Catechol-O-MethylTransferase family (comt-3), Caenorhabditis elegans

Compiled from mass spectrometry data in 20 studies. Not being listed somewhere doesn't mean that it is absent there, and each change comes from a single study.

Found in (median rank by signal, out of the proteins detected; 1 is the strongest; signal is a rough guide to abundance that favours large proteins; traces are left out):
- dauer larva — #620 of 3100 (1 study)
- larva — #1100 of 3300 (1 study)
- whole body — #1600 of 5100 (4 studies, 1400 to 1800)
- whole animal — #1600 of 4700 (4 studies, 750 to 2500)
- whole organism — #1900 of 4100 (4 studies, 1400 to 2000)
- adult worm — #1300 of 1900 (1 study)
- young adult — #2500 of 5200 (2 studies, 2100 to 2800)

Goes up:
- adult day 10 vs adult day 1 [single whole adult Caenorhabditis elegans worms]: 2.3× (n=10)
- adult day 5 vs adult day 1 [single whole adult Caenorhabditis elegans worms]: 4× (n=11)
- UV-B (60 mJ/cm2, 6 h) vs mock treatment [whole L1 larvae of Caenorhabditis elegans lin-52(n771) mutants]: 1.5× (n=5)
- daf-2(e1370) vs wild type, both at day 15 of adulthood [whole adult C. elegans worms]: 2.4× (n=4)
- cisplatin (300 ug/ml, 6 h) vs untreated [1-day-old adult Caenorhabditis elegans wild-type worms]: 1.6× (n=4)

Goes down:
- adult day 10 vs adult day 5 [single whole adult Caenorhabditis elegans worms]: 1.8× (n=10)
- L3 larvae (exiting dauer) vs dauer larvae [whole daf-2(e1370) mutant Caenorhabditis elegans larvae]: 3.7× (n=3)

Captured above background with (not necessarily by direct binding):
- MSTR-1::TurboID pull-down vs wild-type N2 (no TurboID) [streptavidin pull-downs from L4-stage Caenorhabditis elegans worms grown on OP50 with biotin at 25 C]: quantified only in MSTR-1 TurboID (n=3)
- DAF-16::TurboID pull-down vs control line pull-down, wild-type background [streptavidin pull-downs of biotinylated proteins from whole Caenorhabditis elegans animals]: 41× (n=3)
- DAF-16::TurboID pull-down in daf-2(e1370) vs control line pull-down [streptavidin pull-downs of biotinylated proteins from whole Caenorhabditis elegans animals]: 67× (n=3)
- TurboID::NPP-14 pull-down vs TurboID::PIE-1 3'UTR control [TurboID proximity-labelling pull-downs from adult Caenorhabditis elegans]: 2.1× (n=3)